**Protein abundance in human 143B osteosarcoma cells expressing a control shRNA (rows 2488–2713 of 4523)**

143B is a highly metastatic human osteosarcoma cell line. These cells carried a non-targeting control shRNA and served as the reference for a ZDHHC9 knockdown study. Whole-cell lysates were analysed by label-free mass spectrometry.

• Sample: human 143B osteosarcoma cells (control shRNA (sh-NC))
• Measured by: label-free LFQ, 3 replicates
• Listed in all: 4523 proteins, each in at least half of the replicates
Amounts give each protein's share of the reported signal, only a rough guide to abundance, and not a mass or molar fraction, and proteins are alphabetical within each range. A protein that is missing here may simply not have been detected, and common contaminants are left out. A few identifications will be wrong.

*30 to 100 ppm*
ABCB7 [O75027]; ABHD11 [Q8NFV4]; ABR [Q12979]; ACSF3 [Q4G176]; ADD3 [Q9UEY8]; ADGRE5 [P48960]; AFG2A [Q8NB90]; ANKHD1 [Q8IWZ3].
AP2S1 [P53680]; ARFGAP2 [Q8N6H7]; ARHGEF10 [O15013]; ATP2B4 [P23634]; ATP5PF [P18859]; ATP6V1C1 [P21283]; BAX [Q07812]; BCS1L [Q9Y276].
BIN1 [O00499]; BORCS7 [Q96B45]; BRAT1 [Q6PJG6]; BRF1 [Q92994]; C1orf174 [Q8IYL3]; C1R [P00736]; C9orf78 [Q9NZ63]; CD55 [P08174].
CDC16 [Q13042]; CDC45 [O75419]; CDCP1 [Q9H5V8]; CEBPB [P17676]; CFAP20 [Q9Y6A4]; CHD1L [Q86WJ1]; CHMP1A [Q9HD42]; CLCC1 [Q96S66].
CLNS1A [P54105]; CMC1 [Q7Z7K0]; COPS7A [Q9UBW8]; CPVL [Q9H3G5]; CRABP1 [P29762]; CYCS [P99999]; CYP51A1 [Q16850]; DCTD [P32321].
DDX39A [O00148]; DHFR [P00374]; DHX29 [Q7Z478]; DNAJC10 [Q8IXB1]; DNTTIP2 [Q5QJE6]; DPM1 [O60762]; DPY19L1 [Q2PZI1]; DUS2 [Q9NX74].
DUS3L [Q96G46]; DUSP12 [Q9UNI6]; EEF1E1 [O43324]; ELP3 [Q9H9T3]; EMILIN3 [Q9NT22]; EML2 [O95834]; ERG28 [Q9UKR5]; ERI1 [Q8IV48].
ERMP1 [Q7Z2K6]; EXOC2 [Q96KP1]; FAM83D [Q9H4H8]; FAM98A [Q8NCA5]; FBXL18 [Q96ME1]; FDXR [P22570]; FKBP8 [Q14318]; FMR1 [Q06787].
FNDC3A [Q9Y2H6]; FOXRED1 [Q96CU9]; FTO [Q9C0B1]; FXR2 [P51116]; GALNT7 [Q86SF2]; GAPVD1 [Q14C86]; GCLC [P48506]; GFM2 [Q969S9].
GGH [Q92820]; GOLGA4 [Q13439]; GPAT3 [Q53EU6]; HACL1 [Q9UJ83]; HAGH [Q16775]; HAT1 [O14929]; HCCS [P53701]; HEATR3 [Q7Z4Q2].
HEBP1 [Q9NRV9]; HEXB [P07686]; HPCAL1/HPCA [P37235]; HYPK [Q9NX55]; IGFBP7 [Q16270]; INPP1 [P49441]; IRF3 [Q14653]; KCNMA1 [Q12791].
KDM3B [Q7LBC6]; KIFBP [Q96EK5]; LAMC1 [P11047]; LARP4 [Q71RC2]; LIN7C [Q9NUP9]; LRRC40 [Q9H9A6]; LRRFIP2 [Q9Y608]; LRSAM1 [Q6UWE0].
LSM14A [Q8ND56]; LUZP1 [Q86V48]; MAP3K20 [Q9NYL2]; MAPRE2 [Q15555]; MAVS [Q7Z434]; MED8 [Q96G25]; MLLT1 [Q03111]; MPI [P34949].
MRE11 [P49959]; MRPL48 [Q96GC5]; MRPS14 [O60783]; MRPS18A [Q9NVS2]; MRPS2 [Q9Y399]; MRPS21 [P82921]; MRPS26 [Q9BYN8]; MT-ND4 [P03905].
MTG1 [Q9BT17]; MTPAP [Q9NVV4]; NDUFAF2 [Q8N183]; NDUFB8 [O95169]; NDUFS2 [O75306]; NDUFS7 [O75251]; NECAP2 [Q9NVZ3]; NEMP1 [O14524].
NFKB1 [P19838]; NHERF2 [Q15599]; NME3 [Q13232]; NOL11 [Q9H8H0]; NOL7 [Q9UMY1]; NOP14 [P78316]; NR2C2AP [Q86WQ0]; NTPCR [Q9BSD7].
OGA [O60502]; OSBPL11 [Q9BXB4]; OSBPL3 [Q9H4L5]; OXA1L [Q15070]; P4HA2 [O15460]; PACSIN3 [Q9UKS6]; PARN [O95453]; PCYOX1 [Q9UHG3].
PDK1 [Q15118]; PGP [A6NDG6]; PGRMC2 [O15173]; PHAX [Q9H814]; PHRF1 [Q9P1Y6]; PIP4K2C [Q8TBX8]; POLR1G [O15446]; POLR2I [P36954].
PPP4R3A [Q6IN85]; PRIM1 [P49642]; PRKAA1 [Q13131]; PRKACB [P22694]; PRKRA [O75569]; PRPF38A [Q8NAV1]; PTBP3 [O95758]; PTPN2 [P17706].
QRICH1 [Q2TAL8]; QTRT1 [Q9BXR0]; QTRT2 [Q9H974]; RAB21 [Q9UL25]; RAB34; RAB3GAP2 [Q9H2M9]; RAB5B [P61020]; RALB [P11234].
RBM28 [Q9NW13]; RBM42 [Q9BTD8]; REPS1 [Q96D71]; RIDA [P52758]; RIPK1 [Q13546]; RNF123 [Q5XPI4]; RNF126 [Q9BV68]; RNF2 [Q99496].
RNF40 [O75150]; RPS6KB1/RPS6KB2 [P23443]; RSBN1 [Q5VWQ0]; RTN1 [Q16799]; SCAMP1 [O15126]; SCCPDH [Q8NBX0]; SELENOH [Q8IZQ5]; SEPTIN10 [Q9P0V9].
SEPTIN8 [Q92599]; SERPINB1 [P30740]; SIN3A [Q96ST3]; SLTM [Q9NWH9]; SMARCA1 [P28370]; SMARCAD1 [Q9H4L7]; SMARCD1 [Q96GM5]; SPART [Q8N0X7].
SPEN [Q96T58]; SQSTM1 [Q13501]; STAT3 [P40763]; SUMF2 [Q8NBJ7]; SYMPK [Q92797]; SYNE2 [Q8WXH0]; TACC1 [O75410]; TAMM41 [Q96BW9].
TBCE [Q15813]; TERF2IP [Q9NYB0]; THOC5 [Q13769]; THYN1 [Q9P016]; TMED8 [Q6PL24]; TMEM201 [Q5SNT2]; TMEM41A [Q96HV5]; TMX2 [Q9Y320].
TOR1AIP1 [Q5JTV8]; TP53BP1 [Q12888]; TRIAP1 [O43715]; TRIOBP [Q9H2D6]; TRIT1 [Q9H3H1]; UBE3A [Q05086]; UBFD1 [O14562]; UBL4A [P11441].
UPF3B [Q9BZI7]; UQCC1 [Q9NVA1]; USP15 [Q9Y4E8]; USP19 [O94966]; USP24 [Q9UPU5]; USP36 [Q9P275]; USP9X [Q93008]; VPS25 [Q9BRG1].
WNK1 [Q9H4A3]; XPO4 [Q9C0E2]; XRCC4 [Q13426]; YAP1 [P46937]; YJU2 [Q9BW85]; ZC3H11A [O75152]; ZC3H14 [Q6PJT7]; ZC3H18 [Q86VM9].
ZFPL1 [O95159]; ZMAT2 [Q96NC0].